# 2-keto-4-pentenoate hydratase (NCU03283) in Neurospora crassa

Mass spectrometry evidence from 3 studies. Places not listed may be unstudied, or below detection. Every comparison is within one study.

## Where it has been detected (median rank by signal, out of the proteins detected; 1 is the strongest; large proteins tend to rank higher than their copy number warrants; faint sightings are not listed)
  cultured cells; #790 of 3200 (2 studies, 750 to 830)
  conidia; #890 of 3600 (1 study)
  mycelium; #920 of 3600 (1 study)